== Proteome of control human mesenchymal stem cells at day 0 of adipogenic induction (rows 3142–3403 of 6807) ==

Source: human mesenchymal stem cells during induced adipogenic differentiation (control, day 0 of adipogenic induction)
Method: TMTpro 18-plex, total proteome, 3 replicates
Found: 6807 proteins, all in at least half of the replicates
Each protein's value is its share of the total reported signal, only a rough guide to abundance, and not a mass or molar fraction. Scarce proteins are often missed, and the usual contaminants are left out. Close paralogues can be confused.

SCAF8 (SR-related and CTD-associated factor 8): 69 ppm; RCOR1 (REST corepressor 1): 69 ppm; USP19 (Ubiquitin carboxyl-terminal hydrolase 19): 69 ppm; DAG1 (Dystroglycan 1): 69 ppm; NSFL1C (NSFL1 cofactor p47): 69 ppm; MGMT (Methylated-DNA--protein-cysteine methyltransferase): 69 ppm; MYLK (Myosin light chain kinase, smooth muscle): 69 ppm; MRPS10 (Small ribosomal subunit protein uS10m): 69 ppm; PTPN11 (Tyrosine-protein phosphatase non-receptor type 11): 69 ppm; PHACTR4 (Phosphatase and actin regulator 4): 69 ppm; ZFYVE26 (Zinc finger FYVE domain-containing protein 26): 69 ppm; FAM98A (Protein FAM98A): 69 ppm; EXOSC9 (Exosome complex component RRP45): 69 ppm; BYSL (Bystin): 69 ppm; CHMP1A (Charged multivesicular body protein 1a): 68 ppm; NMNAT1 (Nicotinamide/nicotinic acid mononucleotide adenylyltransferase 1): 68 ppm; CAPNS1 (Calpain small subunit 1): 68 ppm; GCSH (Glycine cleavage system H protein, mitochondrial): 68 ppm; ALAS1 (5-aminolevulinate synthase, non-specific, mitochondrial): 68 ppm; BAZ2A (Bromodomain adjacent to zinc finger domain protein 2A): 68 ppm; TM9SF2 (Transmembrane 9 superfamily member 2): 68 ppm; ZMYM3 (Zinc finger MYM-type protein 3): 68 ppm; FAM98B (Protein FAM98B): 68 ppm; WTAP (Pre-mRNA-splicing regulator WTAP): 68 ppm.
LSM5 (U6 snRNA-associated Sm-like protein LSm5): 68 ppm; CES2 (Cocaine esterase): 68 ppm; CAVIN4 (Caveolae-associated protein 4): 68 ppm; TOMM22 (Mitochondrial import receptor subunit TOM22 homolog): 68 ppm; RNF11 (RING finger protein 11): 68 ppm; TUBB4B (Tubulin beta-4B chain): 68 ppm; TSG101 (Tumor susceptibility gene 101 protein): 68 ppm; OSGEPL1 (tRNA N6-adenosine threonylcarbamoyltransferase, mitochondrial): 68 ppm; PREX1 (Phosphatidylinositol 3,4,5-trisphosphate-dependent Rac exchanger 1 protein): 68 ppm; BLVRB (Flavin reductase (NADPH)): 68 ppm; HSPA14 (Heat shock 70 kDa protein 14): 68 ppm; MYO5B (Unconventional myosin-Vb): 68 ppm; EZH2 (Histone-lysine N-methyltransferase EZH2): 68 ppm; ARHGAP5 (Rho GTPase-activating protein 5): 68 ppm; PIGK (GPI-anchor transamidase): 68 ppm; SLC4A2 (Anion exchange protein 2): 68 ppm; CIAPIN1 (Anamorsin): 68 ppm; STEEP1 (STING ER exit protein): 68 ppm; ZMYM4 (Zinc finger MYM-type protein 4): 68 ppm; GPX7 (Glutathione peroxidase 7): 68 ppm; KIAA1671 (Uncharacterized protein KIAA1671): 67 ppm; GRAMD1A (Protein Aster-A): 67 ppm; GTPBP2 (GTP-binding protein 2): 67 ppm; ANKIB1 (Ankyrin repeat and IBR domain-containing protein 1): 67 ppm.
CAMSAP2 (Calmodulin-regulated spectrin-associated protein 2): 67 ppm; AAAS (Aladin): 67 ppm; RAB27B (Ras-related protein Rab-27B): 67 ppm; KPNA3 (Importin subunit alpha-4): 67 ppm; GABARAP (Gamma-aminobutyric acid receptor-associated protein): 67 ppm; LRRC57 (Leucine-rich repeat-containing protein 57): 67 ppm; MGAT2 (Alpha-1,6-mannosyl-glycoprotein 2-beta-N-acetylglucosaminyltransferase): 67 ppm; CEP170B (Centrosomal protein of 170 kDa protein B): 67 ppm; COA3 (Cytochrome c oxidase assembly factor 3 homolog, mitochondrial): 67 ppm; LEO1 (RNA polymerase-associated protein LEO1): 67 ppm; EI24 (Etoposide-induced protein 2.4 homolog): 67 ppm; OXSR1 (Serine/threonine-protein kinase OSR1): 67 ppm; ASMTL (Probable bifunctional dTTP/UTP pyrophosphatase/methyltransferase protein): 67 ppm; LSM8 (U6 snRNA-associated Sm-like protein LSm8): 67 ppm; EML3 (Echinoderm microtubule-associated protein-like 3): 67 ppm; EDEM2 (ER degradation-enhancing alpha-mannosidase-like protein 2): 67 ppm; SPTY2D1 (Protein SPT2 homolog): 67 ppm; CD81 (CD81 antigen): 67 ppm; DCPS (m7GpppX diphosphatase): 67 ppm; ACSF2 (Medium-chain acyl-CoA ligase ACSF2, mitochondrial): 67 ppm; TRAFD1 (TRAF-type zinc finger domain-containing protein 1): 67 ppm; SLC2A3 (Solute carrier family 2, facilitated glucose transporter member 3): 67 ppm; ACAD10 (Acyl-CoA dehydrogenase family member 10): 67 ppm; RIOK2 (Serine/threonine-protein kinase RIO2): 67 ppm.
WNT5A (Protein Wnt-5a): 66 ppm; ATP11C (Phospholipid-transporting ATPase IG): 66 ppm; DNAJC19 (Mitochondrial import inner membrane translocase subunit TIM14): 66 ppm; SERF2 (Small EDRK-rich factor 2): 66 ppm; MAVS (Mitochondrial antiviral-signaling protein): 66 ppm; MTG1 (Mitochondrial ribosome-associated GTPase 1): 66 ppm; APBB2 (Amyloid beta precursor protein binding family B member 2): 66 ppm; RB1CC1 (RB1-inducible coiled-coil protein 1): 66 ppm; NSD2 (Histone-lysine N-methyltransferase NSD2): 66 ppm; TNS2 (Tensin-2): 66 ppm; BTN2A1 (Butyrophilin subfamily 2 member A1): 66 ppm; GLUL (Glutamine synthetase): 66 ppm; CTDP1 (RNA polymerase II subunit A C-terminal domain phosphatase): 66 ppm; ILKAP (Integrin-linked kinase-associated serine/threonine phosphatase 2C): 66 ppm; FASTKD2 (FAST kinase domain-containing protein 2, mitochondrial): 66 ppm; ZNF281 (Zinc finger protein 281): 66 ppm; ABCD1 (ATP-binding cassette sub-family D member 1): 66 ppm; WDR26 (WD repeat-containing protein 26): 66 ppm; FAM50A (Protein FAM50A): 66 ppm; SLIRP (SRA stem-loop-interacting RNA-binding protein, mitochondrial): 66 ppm; RPUSD3 (Mitochondrial mRNA pseudouridine synthase RPUSD3): 66 ppm; EGLN1 (Egl nine homolog 1): 66 ppm; TOMM5 (Mitochondrial import receptor subunit TOM5 homolog): 66 ppm; SSH3 (Protein phosphatase Slingshot homolog 3): 66 ppm.
PIGG (GPI ethanolamine phosphate transferase 2, catalytic subunit): 66 ppm; ODF2 (Outer dense fiber protein 2): 66 ppm; CUSTOS (Protein CUSTOS): 66 ppm; CENPE (Centromere-associated protein E): 66 ppm; TP53BP2 (Apoptosis-stimulating of p53 protein 2): 66 ppm; PRR14L (Protein PRR14L): 66 ppm; CCDC85B (Coiled-coil domain-containing protein 85B): 66 ppm; GMDS (GDP-mannose 4,6 dehydratase): 66 ppm; CFB (Complement factor B): 66 ppm; TIMM29 (Mitochondrial import inner membrane translocase subunit Tim29): 66 ppm; TPST1 (Protein-tyrosine sulfotransferase 1): 66 ppm; BCAT2 (Branched-chain-amino-acid aminotransferase, mitochondrial): 65 ppm; MGAT5 (Alpha-1,6-mannosylglycoprotein 6-beta-N-acetylglucosaminyltransferase A): 65 ppm; FRMD8 (FERM domain-containing protein 8): 65 ppm; FSIP2 (Fibrous sheath-interacting protein 2): 65 ppm; ITGBL1 (Integrin beta-like protein 1): 65 ppm; SORBS2 (Sorbin and SH3 domain-containing protein 2): 65 ppm; ZNF292 (Zinc finger protein 292): 65 ppm; POLR3E (DNA-directed RNA polymerase III subunit RPC5): 65 ppm; NADK (NAD kinase): 65 ppm; NDUFS7 (NADH dehydrogenase [ubiquinone] iron-sulfur protein 7, mitochondrial): 65 ppm; LLPH (Protein LLP homolog): 65 ppm; COPZ1 (Coatomer subunit zeta-1): 65 ppm; TRIM33 (E3 ubiquitin-protein ligase TRIM33): 65 ppm.
SMS (Spermine synthase): 65 ppm; CNOT3 (CCR4-NOT transcription complex subunit 3): 65 ppm; COL15A1 (Collagen alpha-1(XV) chain): 65 ppm; ADAMTS4 (A disintegrin and metalloproteinase with thrombospondin motifs 4): 65 ppm; HLA-B (HLA class I histocompatibility antigen, B alpha chain): 65 ppm; RBL2 (Retinoblastoma-like protein 2): 65 ppm; TP53I3 (Quinone oxidoreductase PIG3): 65 ppm; RPRD1A (Regulation of nuclear pre-mRNA domain-containing protein 1A): 65 ppm; UBA7 (Ubiquitin-like modifier-activating enzyme 7): 65 ppm; EPM2AIP1 (EPM2A-interacting protein 1): 65 ppm; SRGAP1 (SLIT-ROBO Rho GTPase-activating protein 1): 65 ppm; FOSL2 (Fos-related antigen 2): 65 ppm; SULF1 (Extracellular sulfatase Sulf-1): 65 ppm; CD163 (Scavenger receptor cysteine-rich type 1 protein M130): 65 ppm; AAK1 (AP2-associated protein kinase 1): 65 ppm; PITPNA (Phosphatidylinositol transfer protein alpha isoform): 64 ppm; DIS3L2 (DIS3-like exonuclease 2): 64 ppm; TRAPPC5 (Trafficking protein particle complex subunit 5): 64 ppm; ACOT2 (Acyl-coenzyme A thioesterase 2, mitochondrial): 64 ppm; MGME1 (Mitochondrial genome maintenance exonuclease 1): 64 ppm; ACTR10 (Actin-related protein 10): 64 ppm; MRPS17 (Small ribosomal subunit protein uS17m): 64 ppm; RPAP3 (RNA polymerase II-associated protein 3): 64 ppm; MRPL38 (Large ribosomal subunit protein mL38): 64 ppm.
FAM76A (Protein FAM76A): 64 ppm; ADSL (Adenylosuccinate lyase): 64 ppm; BCLAF3 (BCLAF1 and THRAP3 family member 3): 64 ppm; NACA (Nascent polypeptide-associated complex subunit alpha, muscle-specific form): 64 ppm; REEP4 (Receptor expression-enhancing protein 4): 64 ppm; EXOC1 (Exocyst complex component 1): 64 ppm; STX4 (Syntaxin-4): 64 ppm; EML4 (Echinoderm microtubule-associated protein-like 4): 64 ppm; CDK7 (Cyclin-dependent kinase 7): 64 ppm; NSUN4 (5-cytosine rRNA methyltransferase NSUN4): 64 ppm; NME1 (Nucleoside diphosphate kinase A): 64 ppm; FST (Follistatin): 64 ppm; GOLPH3L (Golgi phosphoprotein 3-like): 64 ppm; CCDC51 (Mitochondrial potassium channel): 64 ppm; ERAL1 (GTPase Era, mitochondrial): 64 ppm; CYBRD1 (Plasma membrane ascorbate-dependent reductase CYBRD1): 64 ppm; MRPL12 (Large ribosomal subunit protein bL12m): 64 ppm; DNLZ (DNL-type zinc finger protein): 64 ppm; DTD1 (D-aminoacyl-tRNA deacylase 1): 64 ppm; PCCB (Propionyl-CoA carboxylase beta chain, mitochondrial): 64 ppm; STARD7 (StAR-related lipid transfer protein 7, mitochondrial): 64 ppm; TIMP3 (Metalloproteinase inhibitor 3): 63 ppm; ELOVL1 (Very long chain fatty acid elongase 1): 63 ppm; UBE4B (Ubiquitin conjugation factor E4 B): 63 ppm.
GAS2L1 (GAS2-like protein 1): 63 ppm; PPIL1 (Peptidyl-prolyl cis-trans isomerase-like 1): 63 ppm; NIF3L1 (NIF3-like protein 1): 63 ppm; VEGFC (Vascular endothelial growth factor C): 63 ppm; PTX3 (Pentraxin-related protein PTX3): 63 ppm; RAB23 (Ras-related protein Rab-23): 63 ppm; CYB5B (Cytochrome b5 type B): 63 ppm; BCCIP (BRCA2 and CDKN1A-interacting protein): 63 ppm; PMVK (Phosphomevalonate kinase): 63 ppm; MBNL1 (Muscleblind-like protein 1): 63 ppm; TLR3 (Toll-like receptor 3): 63 ppm; RAP1B (Ras-related protein Rap-1b): 63 ppm; RAB43 (Ras-related protein Rab-43): 63 ppm; AGPAT4 (1-acyl-sn-glycerol-3-phosphate acyltransferase delta): 63 ppm; PUM2 (Pumilio homolog 2): 63 ppm; IRF2BP1 (Interferon regulatory factor 2-binding protein 1): 63 ppm; POLE (DNA polymerase epsilon catalytic subunit A): 63 ppm; TXNIP (Thioredoxin-interacting protein): 63 ppm; FTO (Alpha-ketoglutarate-dependent dioxygenase FTO): 63 ppm; MRPL28 (Large ribosomal subunit protein bL28m): 63 ppm; KIF1B (Kinesin-like protein KIF1B): 63 ppm; NKAP (NF-kappa-B-activating protein): 63 ppm; CSNK1A1 (Casein kinase I isoform alpha): 63 ppm; SELENOS (Selenoprotein S): 63 ppm.
LIMD1 (LIM domain-containing protein 1): 63 ppm; GORAB (RAB6-interacting golgin): 63 ppm; LPCAT4 (Lysophospholipid acyltransferase LPCAT4): 63 ppm; SEMA3A (Semaphorin-3A): 63 ppm; CHEK2 (Serine/threonine-protein kinase Chk2): 62 ppm; RIC8A (Chaperone Ric-8A): 62 ppm; VPS26A (Vacuolar protein sorting-associated protein 26A): 62 ppm; ZFP36L1 (mRNA decay activator protein ZFP36L1): 62 ppm; ENAH (Protein enabled homolog): 62 ppm; FAM83G (Protein FAM83G): 62 ppm; SMARCAD1 (SWI/SNF-related matrix-associated actin-dependent regulator of chromatin subfamily A containing DEAD/H box 1): 62 ppm; DUSP11 (RNA/RNP complex-1-interacting phosphatase): 62 ppm; ZEB1 (Zinc finger E-box-binding homeobox 1): 62 ppm; SMN1 (Survival motor neuron protein): 62 ppm; RMND1 (Required for meiotic nuclear division protein 1 homolog): 62 ppm; SHC4 (SHC-transforming protein 4): 62 ppm; MICAL3 ([F-actin]-monooxygenase MICAL3): 62 ppm; SREBF2 (Sterol regulatory element-binding protein 2): 62 ppm; RYR1 (Ryanodine receptor 1): 62 ppm; SERPING1 (Plasma protease C1 inhibitor): 62 ppm; NDUFB1 (NADH dehydrogenase [ubiquinone] 1 beta subcomplex subunit 1): 62 ppm; HSPA4L (Heat shock 70 kDa protein 4L): 62 ppm; NBDY (Negative regulator of P-body association): 62 ppm; NDUFAF3 (NADH dehydrogenase [ubiquinone] 1 alpha subcomplex assembly factor 3): 62 ppm.
EPS8 (Epidermal growth factor receptor kinase substrate 8): 62 ppm; METTL3 (N(6)-adenosine-methyltransferase catalytic subunit METTL3): 62 ppm; AFG1L (AFG1-like ATPase): 62 ppm; SLC15A4 (Solute carrier family 15 member 4): 62 ppm; DDX20 (Probable ATP-dependent RNA helicase DDX20): 62 ppm; DOCK1 (Dedicator of cytokinesis protein 1): 62 ppm; LRCH2 (Leucine-rich repeat and calponin homology domain-containing protein 2): 62 ppm; IPO8 (Importin-8): 62 ppm; INTS2 (Integrator complex subunit 2): 62 ppm; DHX37 (Probable ATP-dependent RNA helicase DHX37): 62 ppm; MRPL40 (Large ribosomal subunit protein mL40): 62 ppm; RPTOR (Regulatory-associated protein of mTOR): 61 ppm; ACSS2 (Acetyl-coenzyme A synthetase, cytoplasmic): 61 ppm; MRPL17 (Large ribosomal subunit protein bL17m): 61 ppm; RNGTT (mRNA-capping enzyme): 61 ppm; EPS15 (Epidermal growth factor receptor substrate 15): 61 ppm; MLF2 (Myeloid leukemia factor 2): 61 ppm; NAA16 (N-alpha-acetyltransferase 16, NatA auxiliary subunit): 61 ppm; NEB (Nebulin): 61 ppm; THOC1 (THO complex subunit 1): 61 ppm; TIMM10 (Mitochondrial import inner membrane translocase subunit Tim10): 61 ppm; CTBS (Di-N-acetylchitobiase): 61 ppm; PEX11B (Peroxisomal membrane protein 11B): 61 ppm; TIMM8A (Mitochondrial import inner membrane translocase subunit Tim8 A): 61 ppm.
XPO7 (Exportin-7): 61 ppm; CBLL1 (E3 ubiquitin-protein ligase Hakai): 61 ppm; ABCA1 (Phospholipid-transporting ATPase ABCA1): 61 ppm; GPALPP1 (GPALPP motifs-containing protein 1): 61 ppm; ITSN2 (Intersectin-2): 61 ppm; EIF3M (Eukaryotic translation initiation factor 3 subunit M): 61 ppm; MAP4K5 (Mitogen-activated protein kinase kinase kinase kinase 5): 61 ppm; RELA (Transcription factor p65): 61 ppm; PLPP3 (Phospholipid phosphatase 3): 61 ppm; TAOK3 (Serine/threonine-protein kinase TAO3): 61 ppm; ARRB1 (Beta-arrestin-1): 61 ppm; GMPPA (Mannose-1-phosphate guanylyltransferase regulatory subunit alpha): 61 ppm; ZFTRAF1 (Zinc finger TRAF-type-containing protein 1): 61 ppm; ANKRD11 (Ankyrin repeat domain-containing protein 11): 61 ppm; MRPS6 (Small ribosomal subunit protein bS6m): 61 ppm; POMGNT1 (Protein O-linked-mannose beta-1,2-N-acetylglucosaminyltransferase 1): 61 ppm; MRI1 (Methylthioribose-1-phosphate isomerase): 61 ppm; CYBA (Cytochrome b-245 light chain): 61 ppm; TBC1D2 (TBC1 domain family member 2A): 61 ppm; POLR3D (DNA-directed RNA polymerase III subunit RPC4): 61 ppm; BLZF1 (Golgin-45): 61 ppm; ASAP1 (Arf-GAP with SH3 domain, ANK repeat and PH domain-containing protein 1): 61 ppm.